**Homo sapiens PAXBP1 – PAX3- and PAX7-binding protein 1 (entries 1 to 226 of 452)**

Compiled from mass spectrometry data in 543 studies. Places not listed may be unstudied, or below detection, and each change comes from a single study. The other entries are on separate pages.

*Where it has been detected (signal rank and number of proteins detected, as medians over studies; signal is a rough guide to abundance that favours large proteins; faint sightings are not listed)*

• HCT-15 cells — rank 680 of 5400 (1 study)
• prostate cancer cells — rank 1200 of 9600 (1 study)
• cultured breast cell line — rank 1200 of 6900 (1 study)
• D283 Med cells — rank 1500 of 9600 (1 study)
• NCI-H929 cells — rank 1400 of 8500 (1 study)
• colon cancer cells — rank 1300 of 6100 (1 study)
• iPSC-derived neural cells — rank 1600 of 8300 (1 study)
• intestinal organoid monolayers (Homo sapiens with microbial community) — rank 1400 of 6300 (1 study)
• HEK293T cells (Homo sapiens with Severe acute respiratory syndrome coronavirus 2) — rank 1300 of 5200 (1 study)
• JJN-3 cells — rank 1700 of 8400 (1 study)
• iPSC-derived cardiomyocytes — rank 1800 of 8600 (2 studies, 1500 to 2000)
• colorectal tumor — rank 1800 of 8000 (2 studies, 590 to 3000)
• aortic endothelial cells — rank 1900 of 8600 (1 study)
• cardiac organoids — rank 1700 of 6600 (1 study)
• brain endothelial cells — rank 1900 of 8500 (1 study)
• K029A cells — rank 1700 of 6600 (1 study)
• lung endothelial cells — rank 2000 of 8500 (1 study)
• DLD-1 cells — rank 1800 of 6600 (5 studies, 1200 to 4400)
• kidney endothelial cells — rank 2100 of 8500 (1 study)
• OCI-Ly1 cells — rank 2000 of 7900 (1 study)
• RT-112 cells — rank 1200 of 2600 (1 study)
• NALM-6 cells — rank 2100 of 8100 (1 study)
• HBLAK cells — rank 1100 of 2400 (1 study)
• SW1710 cells — rank 1200 of 2500 (1 study)
• KM12 cells — rank 1900 of 6700 (1 study)
• HEL cells — rank 1800 of 5500 (1 study)
• cardiac endothelial cells — rank 2300 of 8400 (1 study)
• liver endothelial cells — rank 2300 of 8400 (1 study)
• TEX cells — rank 2000 of 6800 (1 study)
• iPSC-derived neuronal cells — rank 2200 of 7600 (1 study)
• MEL202 R625G-DEG cells — rank 2300 of 7900 (1 study)
• iPS cells — rank 2200 of 7100 (2 studies, 1800 to 2500)
• SNU-C5 cells (Homo sapiens with Escherichia coli) — rank 2400 of 9100 (1 study)
• blood outgrowth endothelial cells — rank 2300 of 8300 (1 study)
• iPSC-derived midbrain progenitor cells — rank 2100 of 6700 (1 study)
• NCI-H1568 cells — rank 2200 of 7200 (1 study)
• NB1 cells — rank 2400 of 8300 (2 studies, 1600 to 3200)
• MOLT-4 cells — rank 2100 of 6100 (1 study)
• U-937 cells — rank 2100 of 6400 (3 studies, 2000 to 3400)
• Flp-In T-REx 293 cells — rank 2400 of 8300 (1 study)
• SK-MEL-28 cells — rank 2300 of 7000 (2 studies, 1700 to 2800)
• vertebra bone marrow — rank 2000 of 5400 (1 study)
• SNU-C5 cells — rank 2400 of 8000 (1 study)
• iPSC-derived neurons — rank 2400 of 7500 (4 studies, 1700 to 4800)
• NT2-D1 cells — rank 1900 of 4800 (1 study)
• cultured cancer cells — rank 2500 of 8300 (1 study)
• LM2 cells — rank 2400 of 7400 (1 study)
• THP-1 macrophages (Homo sapiens with Vaccinia virus) — rank 2400 of 7200 (1 study)
• PSN1 cells — rank 2600 of 8900 (1 study)
• cervical squamous cell carcinoma cells — rank 2200 of 6300 (1 study)
• U2OS cells — rank 2400 of 7500 (8 studies, middle half 2400 to 2500)
• T-ALL cells — rank 2400 of 7500 (1 study)
• KBM-7 cells — rank 2500 of 7500 (1 study)
• Panc-1 cells — rank 2400 of 7200 (4 studies, 930 to 5100)
• OVCAR-3 cells — rank 2700 of 8700 (2 studies, 2200 to 3100)
• A2780 cells — rank 2500 of 7600 (2 studies, 1800 to 3200)
• COR-L24 cells — rank 2700 of 8500 (1 study)
• RD cells — rank 2600 of 7700 (2 studies, 1800 to 3300)
• pleura — rank 2200 of 5500 (1 study)
• CD4+ T cells — rank 2600 of 7700 (2 studies, 2500 to 2700)
• LS180 cells — rank 3100 of 11000 (1 study)
• intermediate monocytes — rank 1900 of 4100 (1 study)
• HEK293 cells — rank 2500 of 7100 (32 studies, middle half 2100 to 3000)
• ARPE-19 cells — rank 2700 of 8300 (1 study)
• peripheral blood mononuclear cells — rank 2200 of 5500 (2 studies, 1500 to 3000)
• skull — rank 2100 of 5100 (1 study)
• CD34+ bone marrow cells — rank 1900 of 4100 (1 study)
• SUM159PT cells — rank 2400 of 6400 (3 studies, 2000 to 3700)
• MOLM-13 cells — rank 2300 of 5800 (3 studies, 1800 to 3800)
• HaCaT cells — rank 2800 of 8400 (3 studies, 1700 to 3800)
• THP-1 cells — rank 2400 of 6100 (9 studies, middle half 2100 to 3400)
• U1 cells (Homo sapiens with Human immunodeficiency virus 1) — rank 2500 of 6400 (1 study)
• HT-29 cells — rank 2800 of 8300 (4 studies, 1600 to 4000)
• VM-Cub-1 cells — rank 1500 of 2400 (1 study)
• HFFF-TERT fibroblasts (Homo sapiens with human cytomegalovirus) — rank 2700 of 7300 (1 study)
• pluripotent stem cells — rank 2400 of 5600 (1 study)
• N/TERT-1 keratinocytes — rank 2600 of 6900 (1 study)
• vertebra — rank 2400 of 5700 (1 study)
• HAP1 cells — rank 2700 of 7100 (10 studies, middle half 2300 to 3400)
• VCaP cells — rank 2600 of 6300 (2 studies, 1700 to 3400)
• H1792 cells — rank 1700 of 2900 (1 study)
• osteosarcoma cells — rank 2700 of 7100 (1 study)
• MKL-1 cells (Homo sapiens with Merkel cell polyomavirus) — rank 2000 of 3900 (1 study)
• LP-1 cells — rank 3000 of 8100 (1 study)
• DU145 cells — rank 2600 of 6200 (2 studies, 1100 to 4100)
• TIG-3 cells — rank 2700 of 6700 (1 study)
• HEK293T cells — rank 2500 of 5800 (33 studies, middle half 2200 to 3000)
• fibroblasts (Homo sapiens with human cytomegalovirus) — rank 2700 of 6600 (1 study)
• embryonic stem cells — rank 2800 of 7200 (5 studies, 2200 to 4100)
• BT-20 cells — rank 3000 of 8100 (1 study)
• patient-derived glioblastoma cells — rank 2100 of 4100 (1 study)
• neuroblastoma cells — rank 2100 of 3800 (1 study)
• HFFF-TERT fibroblasts (Homo sapiens with Human betaherpesvirus 5) — rank 2800 of 7000 (2 studies, 2600 to 3000)
• AGS cells — rank 2700 of 6400 (2 studies, 1900 to 3500)
• SW480 cells — rank 2800 of 6900 (7 studies, 2000 to 4400)
• 1BR3-hTERT cells — rank 2900 of 7400 (1 study)
• SK-N-BE(2) cells (Homo sapiens with Human alphaherpesvirus 3) — rank 2600 of 5600 (1 study)
• HMy2.C1R cells — rank 3000 of 7700 (1 study)
• HEK293 Flp-In cells — rank 3200 of 8400 (1 study)
• hESC-derived organoids — rank 2900 of 7200 (1 study)
• Jurkat cells — rank 2900 of 6800 (11 studies, middle half 2100 to 3100)
• KYSE-270 cells — rank 3100 of 8300 (1 study)
• 1321N1 cells — rank 3600 of 11000 (1 study)
• HUVEC — rank 3000 of 7500 (4 studies, 1700 to 4600)
• adipose tissue mast cells — rank 1900 of 3000 (1 study)
• HaCaT cells (Homo sapiens with Human alphaherpesvirus 1) — rank 2700 of 5800 (1 study)
• NCI-H660 cells — rank 3400 of 9500 (1 study)
• K562 cells — rank 2800 of 6200 (19 studies, middle half 2300 to 3400)
• HCT116 cells — rank 2700 of 6000 (23 studies, middle half 2000 to 3300)
• cardiac microtissue — rank 2000 of 3300 (1 study)
• MIA PaCa-2 cells — rank 2900 of 6500 (4 studies, 2400 to 3400)
• SU-DIPGXIII cells — rank 1800 of 2600 (1 study)
• H460 cells — rank 2900 of 6500 (1 study)
• HL-60 cells — rank 2600 of 5500 (4 studies, 2100 to 3700)
• acute myeloid leukemia cells — rank 2300 of 4300 (1 study)
• 451Lu cells — rank 2200 of 4000 (1 study)
• HCCLM3 cells — rank 2700 of 5800 (1 study)
• Ramos cells — rank 2900 of 6600 (3 studies, 2800 to 4000)
• stem cell-derived islets — rank 2400 of 4700 (1 study)
• SH-SY5Y cells — rank 3100 of 7500 (11 studies, middle half 2300 to 3400)
• MM.1S cells — rank 2800 of 6100 (6 studies, 1700 to 3500)
• fibroblasts (Homo sapiens with Human betaherpesvirus 5) — rank 3000 of 6900 (1 study)
• OV231 cells — rank 3000 of 7200 (1 study)
• AC16 cells — rank 2900 of 6500 (2 studies, 1900 to 3900)
• CD34+ hematopoietic stem/progenitor cells — rank 3000 of 7000 (1 study)
• RH36 cells — rank 2400 of 4300 (1 study)
• Huh1 cells — rank 2800 of 5900 (2 studies, 2400 to 3200)
• bone marrow mesenchymal stem cells — rank 2700 of 5500 (2 studies, 1700 to 3700)
• skin tumor — rank 2900 of 6500 (1 study)
• SU.86.86 cells — rank 3300 of 7900 (1 study)
• pancreatic cancer cells — rank 2900 of 6300 (3 studies, 1400 to 4100)
• RC-K8 cells — rank 3200 of 7800 (1 study)
• patient-derived tumoroids — rank 3000 of 6600 (1 study)
• HEL92.1.7 cells — rank 2800 of 5800 (1 study)
• peripheral blood AML blasts — rank 2800 of 5500 (1 study)
• induced neurons — rank 3200 of 7600 (3 studies, 2100 to 3800)
• Huh7 cells (Homo sapiens with SARS coronavirus) — rank 3000 of 6500 (1 study)
• head and neck squamous cell carcinoma tumor — rank 3600 of 9200 (1 study)
• Caco-2 cells — rank 3100 of 6800 (3 studies, 1200 to 4000)
• H441 cells — rank 3300 of 7700 (2 studies, 3000 to 3600)
• giant cell tumor of bone cells — rank 3200 of 7000 (1 study)
• RKO cells — rank 3100 of 7000 (5 studies, 2200 to 4200)
• neural stem cells — rank 3400 of 8400 (2 studies, 3400 to 3500)
• GSC456 glioblastoma stem cells — rank 3200 of 7000 (1 study)
• organotypic epidermis — rank 3100 of 6700 (1 study)
• OPM-2 cells — rank 3400 of 8100 (1 study)
• T-REx-293 cells — rank 3200 of 7100 (2 studies, 3100 to 3200)
• kidney organoids — rank 2500 of 4200 (1 study)
• pericytes (Homo sapiens with Severe acute respiratory syndrome coronavirus 2) — rank 3100 of 6500 (1 study)
• WaGa cells (Homo sapiens with Merkel cell polyomavirus) — rank 2500 of 4200 (1 study)
• Flp-In 293 cells — rank 3300 of 7700 (1 study)
• MCF-7 cells — rank 3300 of 7300 (12 studies, middle half 2700 to 3600)
• cancer cell lines — rank 3300 of 7300 (1 study)
• peripheral blood leukemia cells — rank 2900 of 5600 (3 studies, 2400 to 3700)
• ovarian clear cell carcinoma cells — rank 3000 of 6100 (1 study)
• SW1463 cells — rank 3600 of 8600 (1 study)
• hTERT RPE-1 cells — rank 3400 of 7800 (2 studies, 2700 to 4100)
• UM-UC-3 cells — rank 2200 of 3100 (1 study)
• proximal tubular epithelial cells — rank 3100 of 6400 (1 study)
• DAOY cells — rank 3000 of 5900 (2 studies, 2900 to 3000)
• HepG2 cells — rank 3400 of 7400 (14 studies, middle half 3000 to 3700)
• induced pluripotent stem cells — rank 3400 of 7800 (13 studies, middle half 3000 to 3800)
• iPSC-derived astrocytes — rank 3200 of 6800 (3 studies, 2800 to 4800)
• Hs 578T cells — rank 3000 of 5800 (1 study)
• MDA-MB-231 cells — rank 3200 of 6600 (11 studies, middle half 2900 to 3600)
• pericytes — rank 3200 of 6500 (1 study)
• pericytes (Homo sapiens with Human immunodeficiency virus 1 with Severe acute respiratory syndrome coronavirus 2) — rank 3200 of 6500 (1 study)
• SW620 cells — rank 3300 of 6800 (3 studies, 3100 to 3400)
• BE(2)-C cells — rank 2900 of 5400 (2 studies, 2100 to 3700)
• A375 cells — rank 3100 of 6200 (9 studies, middle half 2400 to 3800)
• OV81.2 cells — rank 3400 of 7200 (1 study)
• Kasumi-1 cells — rank 3100 of 5900 (1 study)
• SK-MEL-147 cells — rank 3600 of 8000 (1 study)
• PLB-985 cells — rank 3100 of 5900 (1 study)
• memory T cells — rank 3000 of 5500 (1 study)
• trophectoderm-like cells — rank 3700 of 8600 (1 study)
• PeTa cells — rank 2400 of 3700 (1 study)
• GP2d cells — rank 3200 of 6200 (1 study)
• T2 cells — rank 2800 of 4700 (1 study)
• neural progenitor cells — rank 3500 of 7300 (3 studies, 3300 to 3700)
• TT cells — rank 3600 of 8100 (1 study)
• A549 cells (Homo sapiens with Influenza A virus) — rank 3800 of 8800 (2 studies, 3000 to 4600)
• iPSC-derived cardiac cells — rank 3400 of 6800 (1 study)
• U-87 MG cells — rank 3600 of 7900 (2 studies, 2400 to 4800)
• SK-N-BE(2) cells — rank 3300 of 6600 (2 studies, 2700 to 3900)
• articular chondrocytes — rank 3500 of 7200 (1 study)
• A549-ACE2 cells (Homo sapiens with Severe acute respiratory syndrome coronavirus 2) — rank 3100 of 5700 (2 studies, 3000 to 3200)
• MCF10A cells — rank 3500 of 7200 (5 studies, 1500 to 4000)
• Huh7 cells — rank 3500 of 7500 (8 studies, middle half 3300 to 4100)
• germinal vesicle oocytes — rank 3200 of 6000 (1 study)
• pelvis bone marrow — rank 3100 of 5500 (1 study)
• Huh7 cells (Homo sapiens with MERS coronavirus) — rank 3400 of 6900 (1 study)
• MV4-11 cells — rank 3500 of 7000 (4 studies, 1600 to 4200)
• Ishikawa cells — rank 3400 of 6800 (1 study)
• A431 cells — rank 3700 of 8000 (2 studies, 3000 to 4400)
• medulloblastoma — rank 3600 of 7700 (2 studies, 3100 to 4200)
• placenta barrier model — rank 3500 of 7000 (1 study)
• BT-474 cells — rank 3300 of 6100 (3 studies, 1700 to 3800)
• astrocytes (Homo sapiens with Human immunodeficiency virus 1 with Severe acute respiratory syndrome coronavirus 2) — rank 3100 of 5600 (1 study)
• UT-7 cells — rank 3200 of 5900 (1 study)
• Hep3B2.1-7 cells — rank 3400 of 6600 (1 study)
• HEK293A cells — rank 2800 of 4400 (1 study)
• Mast97 cells — rank 3900 of 8700 (1 study)
• naive T cells — rank 3100 of 5400 (1 study)
• colorectal cancer organoids — rank 3300 of 6300 (2 studies, 2900 to 3800)
• AML blasts — rank 3200 of 5800 (2 studies, 3000 to 3400)
• JeKo-1 cells — rank 3100 of 5500 (1 study)
• HMC3 cells — rank 3800 of 8100 (2 studies, 3200 to 4300)
• naive pluripotent stem cells — rank 2800 of 4300 (1 study)
• SEM cells — rank 3800 of 8100 (1 study)
• SCC13 cells — rank 2800 of 4400 (1 study)
• astrocytes (Homo sapiens with Severe acute respiratory syndrome coronavirus 2) — rank 3200 of 5600 (1 study)
• MAST109 cells — rank 4000 of 8700 (1 study)
• KCNR cells — rank 4000 of 8700 (1 study)
• HLE-B3 cells — rank 2900 of 4600 (1 study)
• A-498 cells — rank 3700 of 7400 (1 study)
• mesangial cells — rank 3500 of 6800 (1 study)
• HT-1080 cells — rank 3900 of 8500 (2 studies, 3100 to 4800)
• 22Rv1 cells — rank 3400 of 6300 (4 studies, 2000 to 4100)
• SIG-M5 cells — rank 3300 of 5800 (1 study)
• A549-ACE2 cells — rank 3200 of 5700 (2 studies, 3200 to 3300)
• lentoid bodies — rank 4000 of 8700 (1 study)
• MEG-01 cells — rank 3700 of 7300 (2 studies, 3000 to 4400)
• embryoid bodies — rank 3700 of 7200 (1 study)
• astrocytes — rank 3200 of 5600 (1 study)
• PC-3 cells — rank 3800 of 7500 (5 studies, 1500 to 4200)